Homo sapiens RAD54L – DNA repair and recombination protein RAD54-like

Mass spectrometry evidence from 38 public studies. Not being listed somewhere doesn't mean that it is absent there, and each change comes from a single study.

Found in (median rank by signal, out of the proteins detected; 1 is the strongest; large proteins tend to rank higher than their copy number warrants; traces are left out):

D283 Med cells | rank 3400 of 9600 (1 study)
2-cell embryo | rank 2900 of 6100 (1 study)
K029A cells | rank 3800 of 6600 (1 study)
germinal vesicle oocytes | rank 3700 of 6000 (1 study)
T-ALL cells | rank 4100 of 7500 (1 study)
NALM-6 cells | rank 4400 of 8100 (1 study)
HEK293 Flp-In cells | rank 4600 of 8400 (1 study)
Jurkat cells | rank 4600 of 8400 (2 studies, 2900 to 6300)
KM12SM cells | rank 4200 of 6700 (1 study)
Flp-In T-REx 293 cells | rank 4700 of 8300 (1 study)
KM12C cells | rank 4300 of 6800 (1 study)
HEK293T cells | rank 4700 of 7800 (3 studies, 4700 to 5300)
HEK293 cells | rank 5300 of 9800 (2 studies, 4600 to 6000)
1321N1 cells | rank 5700 of 11000 (1 study)
K562 cells | rank 4900 of 8100 (1 study)
OCI-Ly1 cells | rank 4900 of 7900 (1 study)
U937 cells | rank 4800 of 7300 (1 study)
induced pluripotent stem cells | rank 5100 of 8000 (1 study)
MDA-MB-468 cells | rank 6000 of 11000 (1 study)
HCT116 cells | rank 6500 of 11000 (1 study)
Huh7 cells | rank 6700 of 11000 (1 study)
embryoid bodies | rank 6700 of 9500 (1 study)
LS180 cells | rank 7200 of 11000 (1 study)

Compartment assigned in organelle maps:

nucleus | U2OS cells, NCI-H2009 cells
cytosol, including cytoskeleton (UniProt gives nucleus) | HCC827 cells
nucleosol | MCF7 cells

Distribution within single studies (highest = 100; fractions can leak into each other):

fractions of neural stem cells: nucleus 100, whole 32, cytosol 22

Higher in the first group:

doxycycline-induced AFG3L2 E408Q vs uninduced (DMSO), in human HEK cells with inducible His-tagged AFG3L2: 1.5-fold (n=5)
pitavastatin plus GGPP vs pitavastatin alone, in BRAF-inhibitor resistant cells, in human K029A melanoma cells: 1.7-fold (n=3)
100 nM CG-428 (2 h) vs DMSO, in human KM-12 colorectal cancer cells: 1.7-fold (n=3)
large cell neuroendocrine carcinoma vs adenocarcinoma, in early-stage non-small cell lung cancer tumours: 1.9-fold (n=10)
temozolomide for 3 days vs untreated, in human U251 glioblastoma cells under continuous temozolomide treatment: 2.5-fold (n=5)
temozolomide for 6 days vs untreated, in human U251 glioblastoma cells under continuous temozolomide treatment: 2-fold (n=5)

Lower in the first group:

gefitinib (24 h) vs untreated, both with control siRNA, in human A431 epidermoid carcinoma cells: 1.5-fold (n=3)
gefitinib (48 h) vs untreated, both with control siRNA, in human A431 epidermoid carcinoma cells: 2.4-fold (n=3)
CB039 (24 h) vs DMSO, in human HCT-116 colon cancer cells: 1.5-fold (n=4)
chronic heat stress 39 °C for 1 day vs 37 °C, wild type, in human HEK293T cells: 1.6-fold (n=3)
chronic heat stress 39 °C for 4 days vs 37 °C, wild type, in human HEK293T cells: 1.8-fold (n=3)
chronic heat stress 39 °C for 4 days vs 37 °C, Hsp90α knockout, in human HEK293T cells: 1.8-fold (n=3)
chronic heat stress 39 °C for 4 days vs 37 °C, Hsp90β knockout, in human HEK293T cells: 1.7-fold (n=3)
RSL3 vs vehicle (DMSO), in human HT-1080 fibrosarcoma cells: 1.3-fold (n=3)
serum starvation (0.01% FBS, 1 day) vs complete medium, in proliferative early-passage human IMR90 lung fibroblasts: quantified only in untreated (n=3)
day 1 vs day 0 of neuronal differentiation, in H9 human embryonic stem cells differentiating into induced neurons by NGN2 induction: 1.7-fold (n=2)
day 2 vs day 0 of neuronal differentiation, in H9 human embryonic stem cells differentiating into induced neurons by NGN2 induction: 2.1-fold (n=2)
day 4 vs day 0 of neuronal differentiation, in H9 human embryonic stem cells differentiating into induced neurons by NGN2 induction: 3.6-fold (n=2)
day 6 vs day 0 of neuronal differentiation, in H9 human embryonic stem cells differentiating into induced neurons by NGN2 induction: 3.5-fold (n=2); this study has 3 more such comparisons
day 3 of neuronal differentiation vs undifferentiated iPSCs, in human KOLF2.1J iPSCs differentiated into neurons in culture: 2.5-fold (n=5)
pitavastatin (24 h) vs DMSO, in BRAF-inhibitor resistant cells, in human K029A melanoma cells: 1.7-fold (n=3)
chronic BRAF-inhibitor resistant vs parental, both DMSO-treated, in human K029A melanoma cells: 1.5-fold (n=3)
IFN-γ (48 h) vs no IFN-γ, both with PTP4A1 siRNA, in human NCI-H1944 lung adenocarcinoma cells: 1.9-fold (n=3)
compound T (48 h) vs DMSO, in human NCI-H660 cells: 1.6-fold (n=3)
differentiation for 10 days vs undifferentiated, wild type, in human SH-SY5Y neuroblastoma cells: quantified only in WT undifferentiated (n=3)
hypoxia vs normoxia, both at pH 6.4, in human SW1222 colorectal cancer cells: 4.9-fold (n=3)
acidic pH 6.4 vs pH 7.4, both in hypoxia, in human SW1222 colorectal cancer cells: 4.4-fold (n=3)
2% DMSO vs N2B27 medium without DMSO, in human naive pluripotent stem cells differentiated in 2D culture toward trophectoderm: 1.7-fold

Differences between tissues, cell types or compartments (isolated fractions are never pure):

nucleus vs whole cell input, in human neural stem cells: 3-fold higher (n=4)
nucleus vs cytosol, in human neural stem cells: 3.9-fold higher (n=4)

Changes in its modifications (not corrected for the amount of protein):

S38 phosphorylation (Q92698): 30 min anti-IgM stimulation vs unstimulated, both with DMSO solvent, in human BL-2 Burkitt lymphoma cells: 1.6-fold higher (n=2)